== Homo sapiens ENPEP – Glutamyl aminopeptidase [Q07075] ==

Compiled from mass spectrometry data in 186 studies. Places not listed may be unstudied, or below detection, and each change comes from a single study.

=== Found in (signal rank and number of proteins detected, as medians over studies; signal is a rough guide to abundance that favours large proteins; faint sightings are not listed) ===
- Ewing sarcoma cells: rank 160 of 7300 (1 study)
- ileum: rank 130 of 3500 (1 study)
- glomerulus: rank 160 of 1600 (6 studies, 63 to 330)
- ileal surface epithelium: rank 160 of 1100 (1 study)
- terminal ileum: rank 190 of 1500 (1 study)
- kidney tubulointerstitium: rank 410 of 6800 (1 study)
- proximal tubular epithelial cells: rank 400 of 6400 (1 study)
- skull bone marrow: rank 370 of 4300 (1 study)
- glomeruli: rank 260 of 1600 (3 studies, 240 to 360)
- kidney cortex: rank 480 of 4600 (2 studies, 420 to 530)
- kidney: rank 420 of 3000 (9 studies, middle half 350 to 570)
- trophoblast stem cells: rank 590 of 5200 (2 studies, 380 to 800)
- vertebra bone marrow: rank 620 of 5400 (1 study)
- kidney organoids: rank 560 of 4200 (1 study)
- urine: rank 290 of 1100 (11 studies, middle half 170 to 430)
- feces: rank 220 of 610 (1 study)
- pelvis bone marrow: rank 700 of 5500 (1 study)
- bile: rank 430 of 2000 (2 studies, 350 to 510)
- iPSC-derived cardioids: rank 670 of 4600 (1 study)
- pelvis: rank 800 of 5400 (1 study)
- embryoid bodies: rank 1100 of 8900 (1 study)
- renal proximal tubular epithelial cells: rank 1000 of 7500 (1 study)
- renal proximal tubular epithelial cells (Homo sapiens with BK polyomavirus): rank 1100 of 7500 (1 study)
- blood plasma: rank 320 of 640 (3 studies, 200 to 580)
- kidney tubules: rank 890 of 5000 (1 study)
- blood serum: rank 300 of 520 (1 study)
- intestine: rank 670 of 2400 (2 studies, 380 to 960)
- spleen: rank 810 of 3200 (1 study)
- amniotic fluid: rank 640 of 1700 (2 studies, 570 to 720)
- vertebra: rank 1200 of 5700 (1 study)
- bile duct: rank 1100 of 4600 (1 study)
- jejunal mucosa: rank 1300 of 6400 (1 study)
- A673 cells: rank 1300 of 5900 (2 studies, 740 to 1800)
- skull: rank 1100 of 4200 (2 studies, 730 to 1400)
- hepatocyte-like cells: rank 980 of 3300 (1 study)
- jejunal enterocytes: rank 1400 of 6200 (1 study)
- BeWo b30 cells: rank 1200 of 4000 (1 study)
- nasal mucosa: rank 1200 of 4000 (1 study)
- lung: rank 1400 of 4600 (6 studies, 650 to 4300)
- placenta barrier model: rank 1700 of 7000 (1 study)
- A-498 cells: rank 1800 of 7400 (1 study)
- tubulointerstitium: rank 790 of 1300 (1 study)
- metastatic pancreatic ductal adenocarcinoma tumor: rank 2000 of 7000 (1 study)
- MDA-MB-468 cells: rank 2600 of 11000 (1 study)
- kidney tubular epithelial cells: rank 2400 of 9200 (1 study)
- hepatic progenitor cells: rank 1500 of 3400 (1 study)
- ACH-3P cells: rank 1400 of 2600 (1 study)
- head and neck squamous cell carcinoma tumor: rank 2600 of 9200 (1 study)
- liver spheroids: rank 2200 of 5900 (1 study)
- glioblastoma: rank 2600 of 8300 (2 studies, 2500 to 2700)
- temporal artery: rank 1900 of 4200 (1 study)
- appendix: rank 1300 of 2000 (1 study)
- liver: rank 2100 of 4800 (17 studies, middle half 1400 to 2300)
- pancreatic tumor: rank 2800 of 8200 (2 studies, 2200 to 3300)
- primary hepatocytes: rank 2300 of 5400 (2 studies, 2200 to 2300)
- synovial membrane: rank 2700 of 7000 (1 study)
- adrenal gland: rank 2700 of 6900 (2 studies, 2200 to 3200)
- LPS141 cells: rank 3000 of 8200 (1 study)
- Calu-3 cells (Homo sapiens with Severe acute respiratory syndrome coronavirus 2): rank 2900 of 7400 (1 study)
- Calu-3 cells: rank 3000 of 7400 (1 study)
- left ventricle: rank 2900 of 6700 (2 studies, 1700 to 4000)
- hepatocyte spheroids: rank 2000 of 3100 (2 studies)
- olfactory mucosa: rank 2100 of 3300 (1 study)
- thoracic aorta: rank 3000 of 6800 (1 study)
- Flp-In T-REx 293 cells: rank 3300 of 8300 (1 study)
- breast: rank 3100 of 7300 (1 study)
- RCC4 cells: rank 2900 of 6300 (1 study)
- medulloblastoma: rank 3300 of 7700 (2 studies, 3100 to 3500)
- pancreatic neuroendocrine neoplasm: rank 3100 of 7000 (1 study)
- hepatocytes: rank 2500 of 4500 (5 studies, 2100 to 3100)
- occipital artery: rank 2500 of 4200 (1 study)
- medulloblastoma tumor: rank 3500 of 8300 (1 study)
- Ewing sarcoma xenograft tumors (Homo sapiens with Mus musculus): rank 2900 of 5600 (1 study)
- LS180 cells: rank 4100 of 11000 (1 study)
- pleura: rank 3000 of 5500 (1 study)
- interventricular septum: rank 3000 of 5400 (1 study)
- subcutaneous adipose tissue: rank 3000 of 4800 (2 studies, 2500 to 3400)
- embryonic stem cells: rank 4100 of 8900 (1 study)
- midbrain organoids: rank 3600 of 6300 (1 study)
- pancreatic islets: rank 3800 of 6900 (1 study)
- HEK293 cells: rank 4200 of 8200 (10 studies, middle half 3700 to 5000)
- T-REx-293 cells: rank 4500 of 8900 (1 study)
- liver metastasis: rank 4000 of 7000 (1 study)
- skeletal muscle: rank 3500 of 5100 (1 study)
- craniopharyngioma: rank 3600 of 5300 (1 study)
- myocardium: rank 3900 of 6000 (1 study)
- exocrine pancreas parenchyma: rank 4000 of 5900 (1 study)
- ovarian tumor: rank 4900 of 8900 (1 study)
- lentoid bodies: rank 5000 of 8700 (1 study)
- breast tumor: rank 4400 of 6700 (1 study)
- Flp-In 293 cells: rank 4800 of 7700 (1 study)
- mesangial cells: rank 4600 of 6800 (1 study)
- iPSC-derived cardiac cells: rank 4600 of 6800 (1 study)
- exocrine pancreas: rank 4600 of 6700 (1 study)
- iPSC-derived cardiomyocytes: rank 6200 of 11000 (1 study)
- HEK293 Flp-In cells: rank 5500 of 8400 (1 study)

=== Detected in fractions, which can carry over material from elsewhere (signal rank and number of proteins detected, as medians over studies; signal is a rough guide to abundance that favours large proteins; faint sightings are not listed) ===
- glomerulus, cellular fraction: rank 38 of 2300 (1 study)
- amniotic fluid, extracellular vesicles: rank 130 of 3400 (3 studies, 73 to 470)
- kidney tubulointerstitium, cellular fraction: rank 110 of 2000 (1 study)
- urine, extracellular vesicles: rank 150 of 1100 (9 studies, middle half 120 to 250)
- blood serum, depleted of abundant proteins: rank 240 of 1100 (1 study)
- plasma cells, cell surface: rank 480 of 3500 (1 study)
- HaCaT cells, cell surface: rank 320 of 1100 (1 study)
- blood plasma, depleted of abundant proteins: rank 390 of 1600 (3 studies, 140 to 510)
- LAPC-4 cells, extracellular vesicles: rank 740 of 5600 (1 study)
- lung, extracellular vesicles: rank 430 of 1800 (1 study)
- HEK293T cells, extracellular vesicles: rank 720 of 4200 (1 study)
- kidney organoids, extracellular matrix: rank 810 of 3500 (1 study)
- metastatic melanoma tissue, extracellular vesicles: rank 1200 of 6000 (1 study)
- cerebral cortex, microvessels: rank 1300 of 6100 (1 study)

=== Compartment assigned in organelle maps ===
- plasma membrane: SGBS preadipocytes

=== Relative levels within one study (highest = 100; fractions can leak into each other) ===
- bone cancer cell lines 100, kidney cancer cell lines 8, urinary tract cancer cells 4, stomach cancer cell lines 4, down to pleura cancer cell lines 2
- hepatocytes 100, hepatic stellate cells 9, Kupffer cells 2
- embryoid bodies 100, foreskin fibroblasts 24, embryonic stem cells 21
- LPS141 cells 100

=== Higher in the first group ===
- about 31-33 weeks vs about 20 weeks of gestation — albumin-depleted amniotic fluid from pregnant women — 1.5x (n=7)
- about 31-33 weeks vs about 26 weeks of gestation — albumin-depleted amniotic fluid from pregnant women — 1.5x (n=7)
- osteogenic induction for 14 days vs growth medium (day 0), mock control cells — human ASC/TERT1 adipose-derived mesenchymal stem cells carrying an empty vector — 4x (n=3)
- osteogenic induction for 14 days vs growth medium (day 0), control shRNA cells — human ASC/TERT1 adipose-derived mesenchymal stem cells carrying a control shRNA vector — 2.4x (n=3)
- embryoid body differentiation vs undifferentiated stem cells — embryoid bodies differentiated from human HS980 embryonic stem cells vs human HS980 embryonic stem cells — 4.7x (n=3)
- ATP5F1B knockout vs wild type — human HEK293 cells — 2.4x (n=3)
- induced hepatocytes vs iPSCs, both control — induced hepatocytes differentiated from human iPSCs in culture vs human induced pluripotent stem cells — quantified only in iHep control (n=5)
- day 17 of differentiation vs day 0 — human induced pluripotent stem cells differentiated into keratinocytes in culture — 5.2x (n=5)
- day 7 of differentiation vs day 0 iPSCs — human Ff-I01 iPSCs differentiated into hepatocyte-like cells in 2D culture — 1.8x (n=3)
- day 9 of differentiation vs day 0 iPSCs — human Ff-I01 iPSCs differentiated into hepatocyte-like cells in 2D culture — 4.1x (n=3)
- day 11 of differentiation vs day 0 iPSCs — human Ff-I01 iPSCs differentiated into hepatocyte-like cells in 2D culture — 6x (n=3)
- day 13 of differentiation vs day 0 iPSCs — human Ff-I01 iPSCs differentiated into hepatocyte-like cells in 2D culture — 12x (n=3); this study has 2 more such comparisons
- doxycycline-induced EWSR1-FLI1 knockdown vs untreated — human TC-32 Ewing sarcoma cells with doxycycline-inducible EWSR1-FLI1 shRNA — 1.7x (n=3)
- recipients 4 weeks after transplantation vs donors before transplantation — urine of people in living kidney transplantation — 4.7x (n=23)
- recipients 1 year after transplantation vs donors before transplantation — urine of people in living kidney transplantation — 5.3x (n=4)

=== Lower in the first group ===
- adrenocortical tumour vs normal adrenal tissue — adrenal gland tissue from children — 2.8x (n=32)
- term vs second trimester gestation — extracellular vesicles isolated from human amniotic fluid — 5.2x (n=6)
- triple-negative breast tumor vs matched adjacent non-tumor tissue — surgically resected breast tissue from patients with triple-negative breast cancer — 1.6x (n=9)
- rosiglitazone vs solvent control — adipocytes differentiated in culture from stromal vascular fraction cells of human subcutaneous adipose tissue — 2.4x (n=7)
- AOX expression in COX6B1 knockout vs COX6B1 knockout — human HEK293 cells — 3.6x (n=3)
- HNF4A DNA-binding domain deletion vs wild type, at day 9 — hepatic progenitor cells (day 9 of differentiation) derived from human embryonic stem cells — 2.1x (n=4)
- HNF4A DNA-binding domain deletion vs wild type, at day 16 — immature hepatocytes (day 16 of differentiation) derived from human embryonic stem cells — 18x (n=4)
- ulcer edge vs paired non-involved tissue — ileal biopsies from patients with Crohn's disease — 1.7x (n=8)
- passage 0 vs day 17 of differentiation — human induced pluripotent stem cells differentiated into keratinocytes in culture — 6.4x (n=5)
- chromophobe renal cell carcinoma tumour vs adjacent healthy kidney tissue — adjacent non-tumour kidney tissue from patients with chromophobe renal cell carcinoma — quantified only in healthy kidney (n=10)
- hypoxia (1% O2, 48 h) vs normoxia at day 20 — iPSC-derived kidney organoids at day 20 of differentiation — 1.6x (n=4)
- day 34 vs day 22 of differentiation — kidney organoids differentiated from human induced pluripotent stem cells — 5.7x (n=3)
- idiopathic pulmonary fibrosis vs control — lung tissue biopsies from adult patients — 2.9x (n=11)
- lung tumor vs normal tumor-adjacent tissue — lung tissue of non-small cell lung cancer patients — 3.5x (n=25)

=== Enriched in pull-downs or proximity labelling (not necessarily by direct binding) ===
- TMEM192-3xHA vs TMEM192-2xFLAG IP, in TECPR2 mutant cells — lysosome immunoprecipitations from human 293T cells expressing tagged TMEM192 — quantified only in MUT HA LysoIP (n=4)
- biotinylated glycoproteins vs non-biotinylated background, TECPR2 mutant cells — cell surface of human 293T cells — 410x (n=4)

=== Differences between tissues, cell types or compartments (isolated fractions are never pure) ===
- isolated cerebral vessels vs bulk cortical tissue — cortical brain tissue of healthy adult humans — 15x higher (n=4)
- hepatic stellate cells vs hepatocytes — Homo sapiens — 9.5x lower (n=3)
- liver sinusoidal endothelial cells vs hepatocytes — Homo sapiens — quantified only in Hepatocytes (n=3)
- blood vessels vs alveoli — laser-microdissected formalin-fixed paraffin-embedded lung sections from people with idiopathic pulmonary fibrosis — 2.9x higher (n=3)
- skull vs vertebra — Homo sapiens — 1.7x higher (n=15)